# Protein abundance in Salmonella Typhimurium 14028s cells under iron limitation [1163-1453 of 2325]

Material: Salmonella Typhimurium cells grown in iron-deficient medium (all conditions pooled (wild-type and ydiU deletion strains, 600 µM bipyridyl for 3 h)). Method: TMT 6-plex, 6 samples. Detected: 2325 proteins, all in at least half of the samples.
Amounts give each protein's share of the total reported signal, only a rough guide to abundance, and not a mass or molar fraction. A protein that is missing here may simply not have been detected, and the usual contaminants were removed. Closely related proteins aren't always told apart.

| rank | gene | protein name | abundance (%) |
| --- | --- | --- | --- |
| 1163 | yihD | Putative cytoplasmic protein | 0.023 |
| 1164 | rcsF | Outer membrane lipoprotein RcsF | 0.023 |
| 1165 | yeaR | Putative cytoplasmic protein | 0.023 |
| 1166 | gabT | 4-aminobutyrate aminotransferase | 0.023 |
| 1167 | msyB | Uncharacterized protein | 0.023 |
| 1168 | rsuA | Pseudouridine synthase | 0.023 |
| 1169 | STM14_1562 | Putative aldehyde reductase | 0.023 |
| 1170 | rsmC | Ribosomal RNA small subunit methyltransferase C | 0.023 |
| 1171 | STM14_4356 | Glucanase | 0.023 |
| 1172 | yiiD | Putative acetyltransferase | 0.023 |
| 1173 | ispA | Geranyltranstransferase | 0.023 |
| 1174 | hydG | Transcriptional regulatory protein ZraR | 0.023 |
| 1175 | yfjG | Polyketide_cyc domain-containing protein | 0.023 |
| 1176 | rpoE | ECF RNA polymerase sigma-E factor | 0.023 |
| 1177 | rpsQ | 30S ribosomal protein S17 | 0.023 |
| 1178 | fadE | Acyl-CoA dehydrogenase | 0.023 |
| 1179 | yrbF | Putative ABC transporter ATP-binding protein YrbF | 0.023 |
| 1180 | STM14_0383 | Putative cytoplasmic protein | 0.023 |
| 1181 | yrdA | Putative ferripyochelin-binding protein | 0.023 |
| 1182 | yneA | Putative sugar transport protein | 0.023 |
| 1183 | rbsK | Ribokinase | 0.023 |
| 1184 | STM14_1148 | Regulatory protein | 0.023 |
| 1185 | yhcH | Putative cytoplasmic protein | 0.023 |
| 1186 | yhhF | Ribosomal RNA small subunit methyltransferase D | 0.023 |
| 1187 | phoB | Transcriptional regulator PhoB | 0.023 |
| 1188 | ybaD | Transcriptional repressor NrdR | 0.023 |
| 1189 | cstA | Carbon starvation protein | 0.023 |
| 1190 | hutI | Imidazolonepropionase | 0.023 |
| 1191 | STM14_4050 | Putative regulatory protein | 0.023 |
| 1192 | fucI | L-fucose isomerase | 0.023 |
| 1193 | fimF | Putative fimbrial protein | 0.023 |
| 1194 | yhbC | Ribosome maturation factor RimP | 0.022 |
| 1195 | STM14_3791 | Putative permease | 0.022 |
| 1196 | STM14_3224 | Exodeoxyribonuclease VIII-like protein | 0.022 |
| 1197 | rep | ATP-dependent DNA helicase Rep | 0.022 |
| 1198 | STM14_2185 | Putative cytoplasmic protein | 0.022 |
| 1199 | miaA | tRNA dimethylallyltransferase | 0.022 |
| 1200 | yifA | HTH-type transcriptional regulator HdfR | 0.022 |
| 1201 | emtA | Endo-type membrane-bound lytic murein transglycosylase A | 0.022 |
| 1202 | galM | Aldose 1-epimerase | 0.022 |
| 1203 | livK | High-affinity branched-chain amino acid transporter | 0.022 |
| 1204 | ung | Uracil-DNA glycosylase | 0.022 |
| 1205 | STM14_1520 | Putative inner membrane protein | 0.022 |
| 1206 | yhcM | Cell division protein ZapE | 0.022 |
| 1207 | tatA | Sec-independent protein translocase protein TatA | 0.022 |
| 1208 | gntR | Gluconate operon transcriptional repressor | 0.022 |
| 1209 | thrA | Bifunctional aspartokinase/homoserine dehydrogenase | 0.022 |
| 1210 | gltL | Glutamate/aspartate transporter | 0.022 |
| 1211 | sseB | Enhanced serine sensitivity protein SseB | 0.022 |
| 1212 | ftsE | Cell division ATP-binding protein FtsE | 0.022 |
| 1213 | hisG | ATP phosphoribosyltransferase | 0.022 |
| 1214 | fadD | Long-chain-fatty-acid--CoA ligase | 0.022 |
| 1215 | pdxY | Pyridoxal kinase PdxY | 0.022 |
| 1216 | yieP | Putative regulatory protein | 0.022 |
| 1217 | fre | FMN reductase | 0.022 |
| 1218 | nagC | N-acetylglucosamine operon transcriptional repressor | 0.022 |
| 1219 | udk | Uridine kinase | 0.022 |
| 1220 | panC | Pantothenate synthetase | 0.022 |
| 1221 | plsC | 1-acyl-sn-glycerol-3-phosphate acyltransferase | 0.022 |
| 1222 | yajR | Putative transport protein | 0.022 |
| 1223 | ycgL | Protein YcgL | 0.022 |
| 1224 | STM14_0098 | Putative secreted protein | 0.022 |
| 1225 | nuoB | NADH-quinone oxidoreductase subunit B | 0.022 |
| 1226 | pfs | 5-methylthioadenosine/S-adenosylhomocysteine nucleosidase | 0.022 |
| 1227 | rbfA | Ribosome-binding factor A | 0.022 |
| 1228 | csdA | Cysteine sulfinate desulfinase | 0.022 |
| 1229 | rpsT | 30S ribosomal protein S20 | 0.022 |
| 1230 | ygbL | Putative aldolase | 0.022 |
| 1231 | zur | Zinc uptake transcriptional repressor | 0.022 |
| 1232 | wecG | UDP-N-acetyl-D-mannosaminuronic acid transferase | 0.022 |
| 1233 | hemG | Protoporphyrinogen oxidase | 0.022 |
| 1234 | STM14_3669 | Putative metalloendopeptidase | 0.022 |
| 1235 | queF | NADPH-dependent 7-cyano-7-deazaguanine reductase | 0.021 |
| 1236 | ybdR | Putative dehydrogenase | 0.021 |
| 1237 | virK | Virulence protein | 0.021 |
| 1238 | fliM | Flagellar motor switch protein FliM | 0.021 |
| 1239 | selA | L-seryl-tRNA(Sec) selenium transferase | 0.021 |
| 1240 | yrfG | Putative hydrolase | 0.021 |
| 1241 | ybhO | Cardiolipin synthase B | 0.021 |
| 1242 | orfB | UPF0145 protein YbjQ | 0.021 |
| 1243 | STM14_2830 | CinA-like protein | 0.021 |
| 1244 | rpmG | 50S ribosomal protein L33 | 0.021 |
| 1245 | yggV | dITP/XTP pyrophosphatase | 0.021 |
| 1246 | ansB | L-asparaginase II | 0.021 |
| 1247 | dadX | Alanine racemase | 0.021 |
| 1248 | ycjG | Dipeptide epimerase | 0.021 |
| 1249 | sdhB | Succinate dehydrogenase iron-sulfur subunit | 0.021 |
| 1250 | ansA | Cytoplasmic asparaginase I | 0.021 |
| 1251 | ybdL | Putative aminotransferase | 0.021 |
| 1252 | ydiA | Phosphoenolpyruvate synthase regulatory protein | 0.021 |
| 1253 | STM14_1155 | Prophage protein | 0.021 |
| 1254 | yejA | Putative ABC transporter periplasmic binding protein | 0.021 |
| 1255 | cysB | Transcriptional regulator CysB | 0.021 |
| 1256 | cadC | DNA-binding transcriptional activator CadC | 0.021 |
| 1257 | ygdE | Ribosomal RNA large subunit methyltransferase M | 0.021 |
| 1258 | mioC | Flavodoxin | 0.021 |
| 1259 | tldD | Protease TldD | 0.021 |
| 1260 | STM14_2958 | Indolepyruvate decarboxylase | 0.021 |
| 1261 | STM14_5332 | Putative cytoplasmic protein | 0.021 |
| 1262 | ybiN | Ribosomal RNA large subunit methyltransferase F | 0.021 |
| 1263 | STM14_5395 | Putative inner membrane protein | 0.02 |
| 1264 | putP | Sodium/proline symporter | 0.02 |
| 1265 | ycbB | Uncharacterized protein | 0.02 |
| 1266 | sodC_2 | Superoxide dismutase | 0.02 |
| 1267 | gidB | Ribosomal RNA small subunit methyltransferase G | 0.02 |
| 1268 | sopB | Secreted effector protein | 0.02 |
| 1269 | yciN | Uncharacterized protein | 0.02 |
| 1270 | STM14_1513 | Putative outer membrane lipoprotein | 0.02 |
| 1271 | trkA | Potassium transporter peripheral membrane component | 0.02 |
| 1272 | cpxA | Two-component sensor protein | 0.02 |
| 1273 | yggB | Mechanosensitive channel MscS | 0.02 |
| 1274 | rnpA | Ribonuclease P protein component | 0.02 |
| 1275 | ybhA | Phosphotransferase | 0.02 |
| 1276 | basS | Sensor protein BasS/PmrB | 0.02 |
| 1277 | dkgB | 2,5-diketo-D-gluconate reductase B | 0.02 |
| 1278 | nfo | Probable endonuclease 4 | 0.02 |
| 1279 | STM14_3936 | Putative sugar kinase | 0.02 |
| 1280 | ynhA | Cysteine desulfuration protein SufE | 0.02 |
| 1281 | gcvA | DNA-binding transcriptional activator GcvA | 0.02 |
| 1282 | ycfJ | Rick_17kDa_Anti domain-containing protein | 0.02 |
| 1283 | ycaJ | Recombination factor protein RarA | 0.02 |
| 1284 | argR | Arginine repressor | 0.02 |
| 1285 | flgD | Basal-body rod modification protein FlgD | 0.02 |
| 1286 | ybdG | Uncharacterized protein | 0.02 |
| 1287 | pdxA_2 | 4-hydroxythreonine-4-phosphate dehydrogenase 2 | 0.02 |
| 1288 | yhfK | Putative inner membrane protein | 0.02 |
| 1289 | yfjF | UPF0125 protein STM14_3292 | 0.02 |
| 1290 | speD | S-adenosylmethionine decarboxylase proenzyme | 0.02 |
| 1291 | slyD | Peptidyl-prolyl cis-trans isomerase | 0.02 |
| 1292 | fimZ | Transcriptional regulator FimZ | 0.02 |
| 1293 | yajG | Uncharacterized protein | 0.02 |
| 1294 | ycfD | Putative cytoplasmic protein | 0.02 |
| 1295 | cpxR | DNA-binding transcriptional regulator CpxR | 0.02 |
| 1296 | rfaF | ADP-heptose:LPS heptosyltransferase II | 0.02 |
| 1297 | wecB | UDP-N-acetylglucosamine 2-epimerase | 0.02 |
| 1298 | ybgK | Putative carboxylase | 0.02 |
| 1299 | cydC | Cysteine/glutathione ABC transporter membrane/ATP-binding component | 0.02 |
| 1300 | yfcL | Putative cytoplasmic protein | 0.02 |
| 1301 | sapA | Peptide transport protein | 0.02 |
| 1302 | STM14_5566 | Putative phosphoribulokinase / uridine kinase family | 0.02 |
| 1303 | yceA | UPF0176 protein YceA | 0.019 |
| 1304 | ybhF | Putative ABC-type multidrug transport system ATPase component | 0.019 |
| 1305 | ycfW | Outer membrane-specific lipoprotein transporter subunit LolE | 0.019 |
| 1306 | alr | Alanine racemase | 0.019 |
| 1307 | flgE | Flagellar hook protein FlgE | 0.019 |
| 1308 | pncB | Nicotinate phosphoribosyltransferase | 0.019 |
| 1309 | ydiH | Putative cytoplasmic protein | 0.019 |
| 1310 | yghU | Putative glutathione S-transferase YghU | 0.019 |
| 1311 | mazG | Nucleoside triphosphate pyrophosphohydrolase | 0.019 |
| 1312 | rfe | Undecaprenyl-phosphate alpha-N-acetylglucosaminyl 1-phosphate transferase | 0.019 |
| 1313 | gntU | Low affinity gluconate transporter | 0.019 |
| 1314 | STM14_1429 | Putative regulator | 0.019 |
| 1315 | yjcO | TPR repeat-containing protein | 0.019 |
| 1316 | ydcR | Putative regulatory protein | 0.019 |
| 1317 | pflA | Pyruvate formate-lyase-activating enzyme | 0.019 |
| 1318 | sipB | Translocation machinery component | 0.019 |
| 1319 | ygjO | Ribosomal RNA large subunit methyltransferase G | 0.019 |
| 1320 | sitA | Putative periplasmic binding protein | 0.019 |
| 1321 | lasT | tRNA (cytidine/uridine-2-O-)-methyltransferase TrmJ | 0.019 |
| 1322 | tus | DNA replication terminus site-binding protein | 0.019 |
| 1323 | ubiC | Chorismate pyruvate-lyase | 0.019 |
| 1324 | yeeZ | Putative dehydratase | 0.019 |
| 1325 | lipB | Octanoyltransferase | 0.019 |
| 1326 | STM14_3567 | Putative glycerate kinase 2 | 0.019 |
| 1327 | STM14_3867 | Thiol:disulfide interchange protein | 0.019 |
| 1328 | cobT | Nicotinate-nucleotide--dimethylbenzimidazole phosphoribosyltransferase | 0.019 |
| 1329 | tatE | Probable Sec-independent protein translocase protein TatE | 0.019 |
| 1330 | glpB | Anaerobic glycerol-3-phosphate dehydrogenase subunit B | 0.019 |
| 1331 | trg | Methyl-accepting chemotaxis protein III | 0.019 |
| 1332 | rfaB | UDP-D-galactose:(Glucosyl)lipopolysaccharide-1, 6-D-galactosyltransferase | 0.019 |
| 1333 | leuB | 3-isopropylmalate dehydrogenase | 0.018 |
| 1334 | bfr | Bacterioferritin | 0.018 |
| 1335 | glpT | sn-glycerol-3-phosphate transporter | 0.018 |
| 1336 | ilvE | Branched-chain-amino-acid aminotransferase | 0.018 |
| 1337 | STM14_1017 | Putative hydrolase | 0.018 |
| 1338 | potE | Putrescine transporter PotE | 0.018 |
| 1339 | pcm | Protein-L-isoaspartate O-methyltransferase | 0.018 |
| 1340 | ygdL | Putative enzyme | 0.018 |
| 1341 | yafJ | Putative glutamine amidotransferase | 0.018 |
| 1342 | pepE | Peptidase E | 0.018 |
| 1343 | secG | Protein-export membrane protein SecG | 0.018 |
| 1344 | STM14_1414 | Putative periplasmic protein | 0.018 |
| 1345 | yheT | Putative hydrolase | 0.018 |
| 1346 | dcuA | Anaerobic C4-dicarboxylate transporter | 0.018 |
| 1347 | moaE | Molybdopterin synthase large subunit | 0.018 |
| 1348 | rhmA | 2-keto-3-deoxy-L-rhamnonate aldolase | 0.018 |
| 1349 | ybbK | Putative inner membrane protein | 0.018 |
| 1350 | rseA | Anti-sigma-E factor RseA | 0.018 |
| 1351 | srfB | Putative virulence protein | 0.018 |
| 1352 | yhiR | Ribosomal RNA large subunit methyltransferase J | 0.018 |
| 1353 | STM14_1869 | Putative translation initiation inhibitor | 0.018 |
| 1354 | hisA | 1-(5-phosphoribosyl)-5-[(5-phosphoribosylamino)methylideneamino] imidazole-4-carboxamide isomerase | 0.018 |
| 1355 | fucR | DNA-binding transcriptional activator FucR | 0.017 |
| 1356 | yceB | Uncharacterized protein | 0.017 |
| 1357 | dnaG | DNA primase | 0.017 |
| 1358 | yfgE | DnaA regulatory inactivator Hda | 0.017 |
| 1359 | yjaG | Putative cytoplasmic protein | 0.017 |
| 1360 | STM14_1883 | Malto-oligosyltrehalose trehalohydrolase | 0.017 |
| 1361 | trmB | tRNA (guanine-N(7)-)-methyltransferase | 0.017 |
| 1362 | yrdC | Threonylcarbamoyl-AMP synthase | 0.017 |
| 1363 | yajF | Fructokinase | 0.017 |
| 1364 | grxA | Glutaredoxin 1 | 0.017 |
| 1365 | yohF | Acetoin dehydrogenase | 0.017 |
| 1366 | hemN | Coproporphyrinogen-III oxidase | 0.017 |
| 1367 | cytR | DNA-binding transcriptional regulator CytR | 0.017 |
| 1368 | dedA | Uncharacterized protein | 0.017 |
| 1369 | nadC | Quinolinate phosphoribosyltransferase | 0.017 |
| 1370 | fic | Cell filamentation protein Fic | 0.017 |
| 1371 | yceD | Uncharacterized protein | 0.017 |
| 1372 | menG | Regulator of ribonuclease activity A | 0.017 |
| 1373 | cafA | Ribonuclease G | 0.017 |
| 1374 | ygbI | Putative regulatory protein | 0.017 |
| 1375 | htpX | Protease HtpX | 0.017 |
| 1376 | ybeB | Ribosomal silencing factor RsfS | 0.017 |
| 1377 | yhhK | PanD regulatory factor | 0.017 |
| 1378 | yqjI | Putative transcriptional regulator | 0.017 |
| 1379 | metJ | Met repressor | 0.017 |
| 1380 | cls | Cardiolipin synthase A | 0.017 |
| 1381 | flgN | Putative FlgK/FlgL export chaperone | 0.017 |
| 1382 | yibN | Putative rhodanese-like sulfurtransferase | 0.017 |
| 1383 | holC | DNA polymerase III subunit chi | 0.017 |
| 1384 | rbsR | Transcriptional repressor RbsR | 0.017 |
| 1385 | sptP | Protein tyrosine phosphatase/GTPase activating protein | 0.017 |
| 1386 | wecF | TDP-N-acetylfucosamine:lipid II N-acetylfucosaminyltransferase | 0.017 |
| 1387 | amyA | Cytoplasmic alpha-amylase | 0.017 |
| 1388 | cadB | Lysine/cadaverine antiporter | 0.017 |
| 1389 | ygjR | Putative dehydrogenase | 0.016 |
| 1390 | pitA | Phosphate transporter | 0.016 |
| 1391 | dlhH | Putative dienelactone hydrolase | 0.016 |
| 1392 | STM14_2409 | Putative cytoplasmic protein | 0.016 |
| 1393 | yjbR | Putative cytoplasmic protein | 0.016 |
| 1394 | btuR | Corrinoid adenosyltransferase | 0.016 |
| 1395 | STM14_1523 | ZinT domain-containing protein | 0.016 |
| 1396 | ygbM | AP_endonuc_2 domain-containing protein | 0.016 |
| 1397 | speE | Polyamine aminopropyltransferase | 0.016 |
| 1398 | STM14_5386 | Putative DNA helicase | 0.016 |
| 1399 | yjfQ | HTH-type transcriptional regulator UlaR | 0.016 |
| 1400 | yecP | tRNA U34 carboxymethyltransferase | 0.016 |
| 1401 | STM14_1277 | Putative periplasmic protein | 0.016 |
| 1402 | yibK | tRNA (cytidine(34)-2-O)-methyltransferase | 0.016 |
| 1403 | ugpC | sn-glycerol-3-phosphate import ATP-binding protein UgpC | 0.016 |
| 1404 | sitB | Putative ATP-binding protein | 0.016 |
| 1405 | ybiB | Glycos_trans_3N domain-containing protein | 0.016 |
| 1406 | ydcI | Putative transcriptional regulator | 0.016 |
| 1407 | STM14_5452 | Putative PTS permease | 0.016 |
| 1408 | nhaB | Na(+)/H(+) antiporter NhaB | 0.016 |
| 1409 | ygdK | Putative FeS center assembly protein | 0.016 |
| 1410 | hisC | Histidinol-phosphate aminotransferase | 0.016 |
| 1411 | apaH | Bis(5-nucleosyl)-tetraphosphatase, symmetrical | 0.016 |
| 1412 | narX | Sensor protein | 0.016 |
| 1413 | rihA | Pyrimidine-specific ribonucleoside hydrolase RihA | 0.016 |
| 1414 | yieH | 6-phosphogluconate phosphatase | 0.016 |
| 1415 | ubiA | 4-hydroxybenzoate octaprenyltransferase | 0.016 |
| 1416 | yigW | 3-5 ssDNA/RNA exonuclease TatD | 0.016 |
| 1417 | coaA | Pantothenate kinase | 0.016 |
| 1418 | ygcY | Putative D-glucarate dehydratase | 0.016 |
| 1419 | blc | Outer membrane lipoprotein Blc | 0.016 |
| 1420 | coaD | Phosphopantetheine adenylyltransferase | 0.016 |
| 1421 | STM14_5312 | Putative NAD-dependent aldehyde dehydrogenase | 0.016 |
| 1422 | ynfC | UPF0257 lipoprotein YnfC | 0.016 |
| 1423 | yeaA | Peptide methionine sulfoxide reductase MsrB | 0.015 |
| 1424 | nhaA | Na(+)/H(+) antiporter NhaA | 0.015 |
| 1425 | yqjE | Putative inner membrane protein | 0.015 |
| 1426 | ybhK | Putative gluconeogenesis factor | 0.015 |
| 1427 | ybeA | Ribosomal RNA large subunit methyltransferase H | 0.015 |
| 1428 | yecD | Isochorismatase domain-containing protein | 0.015 |
| 1429 | cbiH | Precorrin-3B C17-methyltransferase | 0.015 |
| 1430 | yegU | Putative glycohydrolase | 0.015 |
| 1431 | dnaC | DNA replication protein DnaC | 0.015 |
| 1432 | uspA | Universal stress protein | 0.015 |
| 1433 | yiaE | Glyoxylate/hydroxypyruvate reductase B | 0.015 |
| 1434 | ugpQ | Cytoplasmic glycerophosphodiester phosphodiesterase | 0.015 |
| 1435 | yhhW | Putative cytoplasmic protein | 0.015 |
| 1436 | yegS | Probable lipid kinase YegS | 0.015 |
| 1437 | yeaZ | Putative molecular chaperone | 0.015 |
| 1438 | tppB | Dipeptide and tripeptide permease A | 0.015 |
| 1439 | secF | Protein-export membrane protein SecF | 0.015 |
| 1440 | zntR | Zinc-responsive transcriptional regulator | 0.015 |
| 1441 | STM14_4892 | Putative regulatory protein | 0.015 |
| 1442 | yeaC | Putative cytoplasmic protein | 0.015 |
| 1443 | STM14_1861 | Putative zinc-binding dehydrogenase | 0.015 |
| 1444 | syd | Protein Syd | 0.015 |
| 1445 | ybhB | Putative kinase inhibitor protein | 0.015 |
| 1446 | coaE | Dephospho-CoA kinase | 0.015 |
| 1447 | mutT | Nucleoside triphosphate pyrophosphohydrolase | 0.015 |
| 1448 | STM14_3150 | Putative phosphotransferase system IIB component | 0.015 |
| 1449 | yigA | Uncharacterized protein | 0.015 |
| 1450 | asnC | DNA-binding transcriptional regulator AsnC | 0.015 |
| 1451 | yaiE | Pyrimidine/purine nucleoside phosphorylase | 0.015 |
| 1452 | yggG | Putative Zn-dependent protease | 0.015 |
| 1453 | ndk | Nucleoside diphosphate kinase | 0.015 |